== Proteins co-purifying with GFP-Rac1 P29S/Q61L versus GFP alone in African green monkey COS-7 cells (1 to 311 of 623) ==

COS-7 African green monkey kidney cells were transiently transfected with GFP-tagged Rac1 carrying both the P29S and Q61L substitutions, or with GFP alone, and tagged proteins were captured on anti-GFP nanobody beads for label-free mass spectrometry. Q61L locks Rac1 in the active GTP-bound state. P29S is a cancer-associated change that speeds nucleotide exchange. The combined mutant does not occur naturally and was made to test whether it binds some partners, such as CYFIP-related proteins, more strongly than Rac1 Q61L.

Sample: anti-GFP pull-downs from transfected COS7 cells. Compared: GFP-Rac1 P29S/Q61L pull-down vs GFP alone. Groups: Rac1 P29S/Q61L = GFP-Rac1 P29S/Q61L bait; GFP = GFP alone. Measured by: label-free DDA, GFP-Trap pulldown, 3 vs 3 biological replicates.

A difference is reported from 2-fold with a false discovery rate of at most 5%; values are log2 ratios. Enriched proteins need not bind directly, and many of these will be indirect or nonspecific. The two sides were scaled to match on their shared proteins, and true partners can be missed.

Of 1254 proteins tested, 623 were enriched.

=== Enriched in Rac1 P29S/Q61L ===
Symbol	Protein name	Organism	Log2 ratio	Same direction in	q
DDX20	Probable ATP-dependent RNA helicase DDX20	Homo sapiens	+9.2	3/3	3e-07
XPO5	Exportin-5	Homo sapiens	+8.3	3/3	3e-07
RANBP2	E3 SUMO-protein ligase RanBP2	Homo sapiens	+8.2	3/3	1e-06
RANGAP1	Ran GTPase-activating protein 1	Homo sapiens	+7.9	3/3	1e-05
IQGAP1	Ras GTPase-activating-like protein IQGAP1	Chlorocebus sabaeus	+7.5	3/3	1e-06
ALDH3A2	Aldehyde dehydrogenase family 3 member A2	Homo sapiens	+7.5	3/3	3e-07
RANBP6	Ran-binding protein 6	Homo sapiens	+7.4	3/3	3e-07
GEMIN4	Gem-associated protein 4	Homo sapiens	+7.1	3/3	1e-06
PRKDC	DNA-dependent protein kinase catalytic subunit	Chlorocebus sabaeus	+6.6	3/3	3e-07
SMC2	Structural maintenance of chromosomes protein 2	Homo sapiens	+6.6	3/3	5e-07
XPO7	Exportin-7	Homo sapiens	+6.6	3/3	3e-07
XPOT	Exportin-T	Homo sapiens	+6.3	3/3	2e-06
GCN1	Stalled ribosome sensor GCN1	Homo sapiens	+6.2	3/3	3e-07
BZW1	eIF5-mimic protein 2	Homo sapiens	+6.1	3/3	5e-06
USP9X	Ubiquitin carboxyl-terminal hydrolase 9X	Homo sapiens	+5.8	3/3	3e-06
TNPO1	Transportin-1	Homo sapiens	+5.8	3/3	3e-07
BZW2	eIF5-mimic protein 1	Homo sapiens	+5.8	3/3	2e-06
NF1	Neurofibromin	Homo sapiens	+5.8	3/3	2e-06
EIF2B2	Translation initiation factor eIF2B subunit beta	Homo sapiens	+5.6	3/3	9e-06
ZWILCH	Protein zwilch homolog	Homo sapiens	+5.6	3/3	8e-07
SEC63	Translocation protein SEC63 homolog	Homo sapiens	+5.5	3/3	3e-06
RAP1GDS1	Rap1 GTPase-GDP dissociation stimulator 1	Homo sapiens	+5.5	3/3	9e-05
MCU	Calcium uniporter protein, mitochondrial	Homo sapiens	+5.4	3/3	4e-07
A0A0D9RKP7	Leucine-rich PPR motif-containing protein, mitochondrial	Chlorocebus sabaeus	+5.4	3/3	3e-07
IPO9	Importin-9	Homo sapiens	+5.3	3/3	6e-07
SMC4	Structural maintenance of chromosomes protein 4	Homo sapiens	+5.3	3/3	3e-06
CKAP5	Cytoskeleton-associated protein 5	Homo sapiens	+5.3	3/3	7e-07
KNTC1	Kinetochore-associated protein 1	Homo sapiens	+5.2	3/3	3e-06
GEMIN5	Gem-associated protein 5	Homo sapiens	+5.2	3/3	6e-06
COPA	Coatomer subunit alpha	Homo sapiens	+5.2	3/3	1e-06
IPO7	Importin-7	Homo sapiens	+5.1	3/3	4e-07
XPO1	Exportin-1	Homo sapiens	+4.9	3/3	2e-06
NCAPD2	Condensin complex subunit 1	Chlorocebus sabaeus	+4.8	3/3	5e-05
TBCD	Tubulin-specific chaperone D	Chlorocebus sabaeus	+4.8	3/3	1e-05
EIF2B1	Translation initiation factor eIF2B subunit alpha	Homo sapiens	+4.7	3/3	4e-05
MTOR	Serine/threonine-protein kinase mTOR	Homo sapiens	+4.7	3/3	0.003
LOF002			+4.6	3/3	1e-05
PSMC2	26S proteasome regulatory subunit 7	Homo sapiens	+4.6	3/3	4e-05
KPNB1	Importin subunit beta-1	Homo sapiens	+4.5	3/3	6e-07
NCAPG	Condensin complex subunit 3	Homo sapiens	+4.5	3/3	1e-05
ATAD3A	ATPase family AAA domain containing 3A	Chlorocebus sabaeus	+4.4	3/3	8e-05
ECPAS	Proteasome adapter and scaffold protein ECM29	Chlorocebus sabaeus	+4.4	3/3	3e-06
CSE1L	Exportin-2	Homo sapiens	+4.2	3/3	3e-06
SRPRA	Signal recognition particle receptor subunit alpha	Homo sapiens	+4.2	3/3	2e-06
IGF2R	Cation-independent mannose-6-phosphate receptor	Homo sapiens	+4.2	3/3	2e-05
COPB1	Coatomer subunit beta	Homo sapiens	+4.1	3/3	2e-06
GNPAT	Dihydroxyacetone phosphate acyltransferase	Homo sapiens	+3.9	3/3	9e-05
SLIRP	SRA stem-loop-interacting RNA-binding protein, mitochondrial	Chlorocebus sabaeus	+3.9	3/3	2e-05
DNM1L	Dynamin-1-like protein	Homo sapiens	+3.8	3/3	5e-05
PDS5A	Sister chromatid cohesion protein PDS5 homolog A	Homo sapiens	+3.7	3/3	0.0002
COPB2	Coatomer subunit beta'	Homo sapiens	+3.7	3/3	0.0007
ARCN1	Coatomer subunit delta	Homo sapiens	+3.7	3/3	0.0001
RNF213	E3 ubiquitin-protein ligase RNF213	Chlorocebus sabaeus	+3.6	3/3	7e-05
SRPRB	Signal recognition particle receptor subunit beta	Homo sapiens	+3.6	3/3	7e-05
IPO5	Importin-5	Homo sapiens	+3.6	3/3	2e-06
ESYT1	Extended synaptotagmin-1	Homo sapiens	+3.5	3/3	0.0001
ACSL3	Fatty acid CoA ligase Acsl3	Homo sapiens	+3.4	3/3	0.0002
APMAP	Adipocyte plasma membrane-associated protein	Homo sapiens	+3.4	3/3	1e-05
SNRNP200	U5 small nuclear ribonucleoprotein 200 kDa helicase	Homo sapiens	+3.3	3/3	0.0002
UBE3C	Ubiquitin-protein ligase E3C	Homo sapiens	+3.3	3/3	0.0002
LMAN2	Vesicular integral-membrane protein VIP36	Homo sapiens	+3.3	3/3	2e-05
RANBP1	Ran-specific GTPase-activating protein	Homo sapiens	+3.3	3/3	0.0001
Chsa-A	MHC class IA antigen	Chlorocebus sabaeus	+3.3	3/3	4e-05
KPNA2	Importin subunit alpha-1	Homo sapiens	+3.3	3/3	3e-05
EMD	Emerin	Homo sapiens	+3.2	3/3	0.0001
ABCB1	ATP-dependent translocase ABCB1	Homo sapiens	+3.2	3/3	0.0002
TM9SF3	Transmembrane 9 superfamily member 3	Homo sapiens	+3.2	3/3	4e-05
PHB2	Prohibitin-2	Homo sapiens	+3.2	3/3	4e-05
AGPS	Alkyldihydroxyacetonephosphate synthase, peroxisomal	Homo sapiens	+3.2	3/3	0.0001
ARFGEF2	Brefeldin A-inhibited guanine nucleotide-exchange protein 2	Homo sapiens	+3.1	3/3	0.0001
HSPBP1	Hsp70-binding protein 1	Homo sapiens	+3.1	3/3	2e-05
HM13	Signal peptide peptidase	Homo sapiens	+3.1	3/3	8e-05
MOGS	Mannosyl-oligosaccharide glucosidase	Homo sapiens	+3.1	3/3	0.0001
AFG3L2	Mitochondrial inner membrane m-AAA protease component AFG3L2	Homo sapiens	+3.0	3/3	0.0005
PSMD11	26S proteasome non-ATPase regulatory subunit 11	Homo sapiens	+3.0	3/3	4e-05
UGGT1	UDP-glucose:glycoprotein glucosyltransferase 1	Homo sapiens	+2.9	3/3	0.0001
EFTUD2	116 kDa U5 small nuclear ribonucleoprotein component	Homo sapiens	+2.9	3/3	0.0002
YME1L1	ATP-dependent zinc metalloprotease YME1L1	Homo sapiens	+2.8	3/3	0.001
EDC4	Enhancer of mRNA-decapping protein 4	Homo sapiens	+2.8	3/3	0.0002
RPN2	Dolichyl-diphosphooligosaccharide--protein glycosyltransferase subunit 2	Homo sapiens	+2.8	3/3	0.0001
LRRC59	Leucine-rich repeat-containing protein 59	Homo sapiens	+2.7	3/3	0.0001
SLC25A12	Electrogenic aspartate/glutamate antiporter SLC25A12, mitochondrial	Homo sapiens	+2.7	3/3	0.001
RAN	GTP-binding nuclear protein Ran	Homo sapiens	+2.7	3/3	4e-05
PHB1	Prohibitin 1	Homo sapiens	+2.7	3/3	0.0001
S100A6	Protein S100-A6	Homo sapiens	+2.7	3/3	8e-05
TICAM2/TMED7	TIR domain-containing adapter molecule 2	Homo sapiens	+2.6	3/3	0.0002
SEPTIN2	Septin-2	Homo sapiens	+2.6	3/3	8e-05
CD44	CD44 antigen	Homo sapiens	+2.6	3/3	7e-05
LETM1	Mitochondrial proton/calcium exchanger protein	Chlorocebus sabaeus	+2.6	3/3	0.001
S100A1	Protein S100-A1	Homo sapiens	+2.6	3/3	0.008
SYMPK	Symplekin	Homo sapiens	+2.6	3/3	0.0009
SLC16A3	Monocarboxylate transporter 4	Homo sapiens	+2.6	3/3	0.0004
TMPO	Lamina-associated polypeptide 2, isoforms beta/gamma	Homo sapiens	+2.6	3/3	8e-05
PTPN1	Tyrosine-protein phosphatase non-receptor type 1	Homo sapiens	+2.5	3/3	9e-05
CKAP4	Cytoskeleton-associated protein 4	Homo sapiens	+2.5	3/3	4e-05
TMED10	Transmembrane emp24 domain-containing protein 10	Homo sapiens	+2.5	3/3	8e-05
ATP5PF	ATP synthase peripheral stalk subunit F6, mitochondrial	Homo sapiens	+2.4	3/3	0.0003
PGRMC1	Membrane-associated progesterone receptor component 1	Homo sapiens	+2.4	3/3	6e-05
FNTA	Protein farnesyltransferase/geranylgeranyltransferase type-1 subunit alpha	Homo sapiens	+2.3	3/3	0.007
CTNNA1	Catenin alpha-1	Homo sapiens	+2.3	3/3	0.0001
ARHGAP29	Rho GTPase-activating protein 29	Homo sapiens	+2.3	3/3	0.0005
TECR	Very-long-chain enoyl-CoA reductase	Homo sapiens	+2.3	3/3	0.0001
POR	NADPH--cytochrome P450 reductase	Homo sapiens	+2.3	3/3	0.01
SSR3	Translocon-associated protein subunit gamma	Homo sapiens	+2.3	3/3	0.0008
TOR1AIP1	Torsin-1A-interacting protein 1	Homo sapiens	+2.3	3/3	0.0001
CAND1	Cullin-associated NEDD8-dissociated protein 1	Homo sapiens	+2.2	3/3	0.0002
STAT3	Signal transducer and activator of transcription 3	Homo sapiens	+2.2	3/3	0.0001
ATP5MK	ATP synthase F(0) complex subunit k, mitochondrial	Homo sapiens	+2.2	3/3	8e-05
VDAC2	Non-selective voltage-gated ion channel VDAC2	Homo sapiens	+2.2	3/3	0.0002
SLC25A22	Mitochondrial glutamate carrier 1	Homo sapiens	+2.2	3/3	0.001
BCAP31	B-cell receptor-associated protein 31	Homo sapiens	+2.2	3/3	0.0004
SNRPD3	Small nuclear ribonucleoprotein Sm D3	Homo sapiens	+2.2	3/3	0.0005
UQCRC2	Cytochrome b-c1 complex subunit 2, mitochondrial	Homo sapiens	+2.2	3/3	0.0007
TRIP13	Pachytene checkpoint protein 2 homolog	Homo sapiens	+2.1	3/3	0.0001
HADHB	Trifunctional enzyme subunit beta, mitochondrial	Homo sapiens	+2.1	3/3	0.0001
ATL3	Atlastin-3	Homo sapiens	+2.1	3/3	0.007
SNRPB/SNRPN	Small nuclear ribonucleoprotein-associated proteins B and B'	Homo sapiens	+2.1	3/3	0.0002
CHD4	Chromodomain-helicase-DNA-binding protein 4	Homo sapiens	+2.1	3/3	0.0002
PSMD12	26S proteasome non-ATPase regulatory subunit 12	Homo sapiens	+2.1	3/3	0.0002
NDUFS2	NADH dehydrogenase [ubiquinone] iron-sulfur protein 2, mitochondrial	Homo sapiens	+2.1	3/3	9e-05
ARHGDIA	Rho GDP-dissociation inhibitor 1	Homo sapiens	+2.1	3/3	0.005
BSG	Basigin	Chlorocebus sabaeus	+2.0	3/3	0.0001
SEPTIN7	Septin-7	Homo sapiens	+2.0	3/3	0.005
NOC2L	NOC2 like nucleolar associated transcriptional repressor	Chlorocebus sabaeus	+2.0	3/3	0.005
RAB5C	Ras-related protein Rab-5C	Homo sapiens	+2.0	3/3	0.0009
PTPN14	Tyrosine-protein phosphatase non-receptor type 14	Homo sapiens	+2.0	3/3	0.0009
PSMD7	26S proteasome non-ATPase regulatory subunit 7	Homo sapiens	+2.0	3/3	0.003
ITGB1	Integrin beta-1	Homo sapiens	+2.0	3/3	0.0004
TMED9	Transmembrane emp24 domain-containing protein 9	Homo sapiens	+2.0	3/3	0.002
NAPG	Gamma-soluble NSF attachment protein	Homo sapiens	+1.9	3/3	0.002
S100A2	Protein S100-A2	Homo sapiens	+1.9	3/3	0.0006
SLC16A1	Monocarboxylate transporter 1	Chlorocebus sabaeus	+1.9	3/3	0.0002
DDOST	Dolichyl-diphosphooligosaccharide--protein glycosyltransferase 48 kDa subunit	Homo sapiens	+1.9	3/3	0.0003
SCAMP3	Secretory carrier-associated membrane protein 3	Homo sapiens	+1.9	3/3	0.002
ATP1A1	Sodium/potassium-transporting ATPase subunit alpha-1	Homo sapiens	+1.9	3/3	8e-05
SLC25A10	Mitochondrial dicarboxylate carrier	Homo sapiens	+1.9	3/3	0.001
ACSL4	Long-chain-fatty-acid--CoA ligase 4	Homo sapiens	+1.9	3/3	0.002
HADHA	Trifunctional enzyme subunit alpha, mitochondrial	Homo sapiens	+1.9	3/3	0.0001
SPCS2	Signal peptidase complex subunit 2	Homo sapiens	+1.9	3/3	0.0007
PSMD3	26S proteasome non-ATPase regulatory subunit 3	Homo sapiens	+1.8	3/3	0.0009
RPN1	Dolichyl-diphosphooligosaccharide--protein glycosyltransferase subunit 1	Homo sapiens	+1.8	3/3	0.0004
MSH6	DNA mismatch repair protein Msh6	Homo sapiens	+1.8	3/3	0.003
RAB2A	Ras-related protein Rab-2A	Homo sapiens	+1.8	3/3	0.005
GNG12	Guanine nucleotide-binding protein G(I)/G(S)/G(O) subunit gamma-12	Homo sapiens	+1.8	3/3	0.002
SPTLC1	Serine palmitoyltransferase 1	Homo sapiens	+1.8	3/3	0.0002
BCS1L	Mitochondrial chaperone BCS1	Homo sapiens	+1.8	3/3	0.002
GNB1	Guanine nucleotide-binding protein G(I)/G(S)/G(T) subunit beta-1	Homo sapiens	+1.8	3/3	0.0004
CYB5R3	NADH-cytochrome b5 reductase	Chlorocebus sabaeus	+1.8	2/2	0.02
NDUFAF4	NADH dehydrogenase [ubiquinone] 1 alpha subcomplex assembly factor 4	Chlorocebus sabaeus	+1.8	3/3	0.002
NDUFA9	NADH dehydrogenase [ubiquinone] 1 alpha subcomplex subunit 9, mitochondrial	Homo sapiens	+1.8	3/3	0.0006
UMPS	Uridine 5'-monophosphate synthase	Homo sapiens	+1.8	3/3	0.001
SLC2A1	Solute carrier family 2, facilitated glucose transporter member 1	Homo sapiens	+1.8	3/3	0.0002
RUVBL1	RuvB-like 1	Homo sapiens	+1.8	3/3	0.01
TIMM44	Mitochondrial import inner membrane translocase subunit TIM44	Homo sapiens	+1.8	3/3	0.0002
SEC22B	Vesicle-trafficking protein SEC22b	Homo sapiens	+1.8	3/3	0.0002

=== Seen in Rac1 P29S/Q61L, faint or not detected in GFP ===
Symbol	Name	Organism	Replicates detected
RDH14	Retinol dehydrogenase 14	Homo sapiens	3/3
IQGAP2	IQ motif containing GTPase activating protein 2	Chlorocebus sabaeus	3/3
IQGAP3	IQ motif containing GTPase activating protein 3	Chlorocebus sabaeus	3/3
SMN1	Survival motor neuron protein	Homo sapiens	3/3
ELMO2	Engulfment and cell motility protein 2	Homo sapiens	3/3
SYNJ2	Synaptojanin-2	Homo sapiens	3/3
IPO4	Importin 4	Chlorocebus sabaeus	3/3
TNPO2	Transportin-2	Homo sapiens	3/3
MON2	Protein MON2 homolog	Homo sapiens	3/3
DOCK5	Dedicator of cytokinesis protein 5	Homo sapiens	3/3
PLXNB2	Plexin-B2	Homo sapiens	3/3
SLC25A3	Solute carrier family 25 member 3	Chlorocebus sabaeus	3/3
HACD3	Very-long-chain (3R)-3-hydroxyacyl-CoA dehydratase 3	Homo sapiens	3/3
NUP205	Nuclear pore complex protein Nup205	Homo sapiens	3/3
MYL6B	Myosin light chain 6B	Homo sapiens	3/3
LTN1	E3 ubiquitin-protein ligase listerin	Chlorocebus sabaeus	3/3
SNRNP70	U1 small nuclear ribonucleoprotein 70 kDa	Homo sapiens	3/3
ATG2A	Autophagy-related protein 2 homolog A	Homo sapiens	3/3
ANKRD13A	Ankyrin repeat domain-containing protein 13A	Homo sapiens	3/3
VAC14	Protein VAC14 homolog	Homo sapiens	3/3
GJA1	Gap junction alpha-1 protein	Homo sapiens	3/3
OCIAD1	OCIA domain-containing protein 1	Homo sapiens	3/3
TBRG4	FAST kinase domain-containing protein 4	Chlorocebus sabaeus	3/3
ATR	Serine/threonine-protein kinase ATR	Homo sapiens	3/3
INF2	Inverted formin-2	Homo sapiens	3/3
CERS2	Ceramide synthase 2	Homo sapiens	3/3
HEATR1	HEAT repeat-containing protein 1	Chlorocebus sabaeus	3/3
IPO8	Importin-8	Homo sapiens	3/3
CDC42EP1	Cdc42 effector protein 1	Homo sapiens	3/3
SLC39A7	Zinc transporter SLC39A7	Homo sapiens	3/3
IPO4	Importin-4	Homo sapiens	3/3
SBTAP00000032840			3/3
COG7	Conserved oligomeric Golgi complex subunit 7	Homo sapiens	3/3
CUL4A	Cullin-4A	Homo sapiens	3/3
CDC42SE1	CDC42 small effector protein 1	Homo sapiens	3/3
TTI1	TELO2-interacting protein 1 homolog	Homo sapiens	3/3
PRKCI	Protein kinase C iota type	Homo sapiens	3/3
RTN4	Reticulon-4	Homo sapiens	3/3
DCUN1D5	DCN1-like protein 5	Homo sapiens	3/3
DNAJC19	Mitochondrial import inner membrane translocase subunit TIM14	Homo sapiens	3/3
ARMCX3	Armadillo repeat-containing X-linked protein 3	Homo sapiens	3/3
SUMO1	Small ubiquitin-related modifier 1	Homo sapiens	3/3
SSR1	Translocon-associated protein subunit alpha	Homo sapiens	3/3
IPO11	Importin-11	Homo sapiens	3/3
SAAL1	Protein SAAL1	Homo sapiens	3/3
COX6C	Cytochrome c oxidase subunit 6C	Homo sapiens	3/3
VPS13B	Intermembrane lipid transfer protein VPS13B	Homo sapiens	3/3
SEC61A1	Protein transport protein Sec61 subunit alpha isoform 1	Homo sapiens	3/3
EIF2B4	Translation initiation factor eIF2B subunit delta	Homo sapiens	3/3
GPAT4	Glycerol-3-phosphate acyltransferase 4	Homo sapiens	3/3
ABHD12	Lysophosphatidylserine lipase ABHD12	Homo sapiens	3/3
SUN2	SUN domain-containing protein 2	Homo sapiens	3/3
GIT1	ARF GTPase-activating protein GIT1	Homo sapiens	3/3
CHCHD3	MICOS complex subunit MIC19	Homo sapiens	3/3
ILVBL	2-hydroxyacyl-CoA lyase 2	Homo sapiens	3/3
CLTB	Clathrin light chain B	Homo sapiens	3/3
NDUFAF2	NADH:ubiquinone oxidoreductase complex assembly factor 2	Chlorocebus sabaeus	3/3
SEC61B	Protein transport protein Sec61 subunit beta	Homo sapiens	3/3
RIC8A	Chaperone Ric-8A	Homo sapiens	3/3
CDC42SE2	CDC42 small effector protein 2	Homo sapiens	3/3
HMOX1	Heme oxygenase 1	Homo sapiens	3/3
GEMIN2	Gem-associated protein 2	Homo sapiens	3/3
GOLIM4	Golgi integral membrane protein 4	Homo sapiens	3/3
BTAF1	TATA-binding protein-associated factor 172	Homo sapiens	3/3
GBF1	Golgi-specific brefeldin A-resistance guanine nucleotide exchange factor 1	Chlorocebus sabaeus	3/3
COPE	Coatomer subunit epsilon	Homo sapiens	3/3
COG4	Conserved oligomeric Golgi complex subunit 4	Homo sapiens	3/3
MCUB	Calcium uniporter regulatory subunit MCUb, mitochondrial	Homo sapiens	3/3
HOOK3	Protein Hook homolog 3	Homo sapiens	3/3
RIF1	Telomere-associated protein RIF1	Homo sapiens	3/3
STOM	Stomatin	Homo sapiens	3/3
VPS11	Vacuolar protein sorting-associated protein 11 homolog	Homo sapiens	3/3
COPG1	Coatomer subunit gamma-1	Homo sapiens	3/3
GEMIN6	Gem-associated protein 6	Homo sapiens	3/3
NCLN	BOS complex subunit NCLN	Homo sapiens	3/3
SLC7A5	Large neutral amino acids transporter small subunit 1	Homo sapiens	3/3
COG3	Conserved oligomeric Golgi complex subunit 3	Homo sapiens	3/3
TMX1	Thioredoxin-related transmembrane protein 1	Homo sapiens	3/3
CIAO2B	Cytosolic iron-sulfur assembly component 2B	Homo sapiens	3/3
ABCD3	ATP-binding cassette sub-family D member 3	Homo sapiens	3/3
COG1	Conserved oligomeric Golgi complex subunit 1	Homo sapiens	3/3
ECE1	Endothelin-converting enzyme 1	Homo sapiens	3/3
SPTLC2	Serine palmitoyltransferase 2	Homo sapiens	3/3
NDUFA4	Cytochrome c oxidase subunit NDUFA4	Chlorocebus sabaeus	3/3
COG2	Conserved oligomeric Golgi complex subunit 2	Homo sapiens	3/3
CIAO1	Probable cytosolic iron-sulfur protein assembly protein CIAO1	Homo sapiens	3/3
ERGIC3	Endoplasmic reticulum-Golgi intermediate compartment protein 3	Homo sapiens	3/3
RPAP1	RNA polymerase II-associated protein 1	Homo sapiens	3/3
IKBIP	Inhibitor of nuclear factor kappa-B kinase-interacting protein	Homo sapiens	3/3
NUP85	Nuclear pore complex protein Nup85	Homo sapiens	3/3
UBE2Q1	Ubiquitin-conjugating enzyme E2 Q1	Homo sapiens	3/3
GGCX	Vitamin K-dependent gamma-carboxylase	Homo sapiens	3/3
EXOC8	Exocyst complex component 8	Homo sapiens	3/3
DYNC2H1	Cytoplasmic dynein 2 heavy chain 1	Homo sapiens	3/3
NDUFA8	NADH dehydrogenase [ubiquinone] 1 alpha subcomplex subunit 8	Homo sapiens	3/3
NDUFS8	NADH dehydrogenase [ubiquinone] iron-sulfur protein 8, mitochondrial	Homo sapiens	3/3
ATM	Serine-protein kinase ATM	Chlorocebus sabaeus	3/3
TMX3	Protein disulfide-isomerase TMX3	Homo sapiens	3/3
TMEM33	Transmembrane protein 33	Homo sapiens	3/3
ZW10	Centromere/kinetochore protein zw10 homolog	Chlorocebus sabaeus	3/3
FOCAD	Focadhesin	Homo sapiens	3/3
CMTM7	CKLF-like MARVEL transmembrane domain-containing protein 7	Homo sapiens	3/3
RRP12	Ribosomal RNA processing 12 homolog	Chlorocebus sabaeus	3/3
MYBBP1A	MYB binding protein 1a	Chlorocebus sabaeus	3/3
FANCI	FA complementation group I	Chlorocebus sabaeus	3/3
LPCAT1	Lysophosphatidylcholine acyltransferase 1	Homo sapiens	3/3
RER1	Protein RER1	Homo sapiens	3/3
SURF4	Surfeit locus protein 4	Homo sapiens	3/3
ATP2A2	Sarcoplasmic/endoplasmic reticulum calcium ATPase 2	Homo sapiens	3/3
TMEM214	Transmembrane protein 214	Homo sapiens	3/3
SNRPG/SNRPGP15	Small nuclear ribonucleoprotein G	Homo sapiens	3/3
GEMIN8	Gem-associated protein 8	Homo sapiens	3/3
NCDN	Neurochondrin	Homo sapiens	3/3
ARHGEF7	Rho guanine nucleotide exchange factor 7	Homo sapiens	3/3
COX20	Cytochrome c oxidase assembly protein COX20, mitochondrial	Chlorocebus sabaeus	3/3
EXOC3	Exocyst complex component 3	Homo sapiens	3/3
SLC39A14	Metal cation symporter ZIP14	Chlorocebus sabaeus	3/3
NDUFB10	NADH dehydrogenase [ubiquinone] 1 beta subcomplex subunit 10	Chlorocebus sabaeus	3/3
CISD1	CDGSH iron-sulfur domain-containing protein 1	Homo sapiens	3/3
MFN2	Mitofusin-2	Homo sapiens	3/3
ADAM9	Disintegrin and metalloproteinase domain-containing protein 9	Homo sapiens	3/3
COG8	Conserved oligomeric Golgi complex subunit 8	Homo sapiens	3/3
TIMM17A	Mitochondrial import inner membrane translocase subunit Tim17-A	Homo sapiens	3/3
HMOX2	Heme oxygenase 2	Homo sapiens	3/3
HIP1R	Huntingtin-interacting protein 1-related protein	Chlorocebus sabaeus	3/3
MLST8	Target of rapamycin complex subunit LST8	Homo sapiens	3/3
UBXN4	UBX domain-containing protein 4	Homo sapiens	3/3
DNAJB12	DnaJ homolog subfamily B member 12	Homo sapiens	3/3
EXOC1	Exocyst complex component 1	Homo sapiens	3/3
EXOC4	Exocyst complex component 4	Homo sapiens	3/3
OTULIN	Ubiquitin thioesterase otulin	Homo sapiens	3/3
DNAAF5	Dynein axonemal assembly factor 5	Homo sapiens	3/3
NELFA	Negative elongation factor A	Homo sapiens	3/3
NUP205	Nucleoporin 205	Chlorocebus sabaeus	3/3
TFB2M	rRNA adenine N(6)-methyltransferase	Chlorocebus sabaeus	3/3
TMEM41B	Transmembrane protein 41B	Chlorocebus sabaeus	3/3
PTTG1IP	Pituitary tumor-transforming gene 1 protein-interacting protein	Homo sapiens	3/3
PPP6R3	Serine/threonine-protein phosphatase 6 regulatory subunit 3	Homo sapiens	3/3
ADGRG6	Adhesion G-protein coupled receptor G6	Homo sapiens	3/3
FAM162A	Protein FAM162A	Homo sapiens	3/3
PDS5B	Sister chromatid cohesion protein PDS5 homolog B	Homo sapiens	3/3
SCD	stearoyl-CoA 9-desaturase	Chlorocebus sabaeus	3/3
MAGT1	Dolichyl-diphosphooligosaccharide--protein glycosyltransferase subunit MAGT1	Homo sapiens	3/3
XPO6	Exportin-6	Homo sapiens	3/3
IQGAP3	Ras GTPase-activating-like protein IQGAP3	Homo sapiens	3/3
ABCC1	Multidrug resistance-associated protein 1	Homo sapiens	3/3
CDKAL1	Threonylcarbamoyladenosine tRNA methylthiotransferase	Homo sapiens	3/3
INTS1	Integrator complex subunit 1	Homo sapiens	3/3
FAT1	Protocadherin Fat 1	Homo sapiens	3/3
USP34	Ubiquitin carboxyl-terminal hydrolase 34	Homo sapiens	3/3
ERMP1	Endoplasmic reticulum metallopeptidase 1	Chlorocebus sabaeus	3/3
AAAS	Aladin	Homo sapiens	3/3
ATAD1	Outer mitochondrial transmembrane helix translocase	Homo sapiens	3/3
FAM114A2	Protein FAM114A2	Homo sapiens	3/3
THADA	tRNA (32-2'-O)-methyltransferase regulator THADA	Homo sapiens	3/3
CLPTM1	Putative lipid scramblase CLPTM1	Homo sapiens	3/3

Enriched proteins include Rac regulators and effectors such as IQGAP1, IQGAP2 and IQGAP3, ELMO2 and DOCK5, neurofibromin, plexin-B2 and RAP1GDS1 (SmgGDS), a chaperone and exchange factor for small GTPases with polybasic tails. Ran-pathway transport factors (RANGAP1, RANBP2, exportins, importins and transportins) and the SMN complex (DDX20, GEMIN4, SMN1) are also strongly enriched. Endoplasmic reticulum and mitochondrial proteins are raised as a whole in the Rac1 captures, so some membrane-organelle hits may be nonspecific.